MAN1A2 (alpha-1,2-Mannosidase), Sus scrofa

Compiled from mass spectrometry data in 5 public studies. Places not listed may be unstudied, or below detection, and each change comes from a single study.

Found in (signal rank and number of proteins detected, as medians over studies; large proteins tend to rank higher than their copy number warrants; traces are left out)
anterior pituitary cells; no. 710 of 6400 (1 study)
pituitary gland; no. 2000 of 6400 (1 study)
pancreas; no. 3900 of 6900 (1 study)
pancreatic ductal organoids; no. 4600 of 8300 (1 study)

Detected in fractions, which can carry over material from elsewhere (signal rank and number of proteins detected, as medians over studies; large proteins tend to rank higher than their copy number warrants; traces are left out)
gastric parietal cells, stimulation-associated vesicles; no. 340 of 2400 (1 study)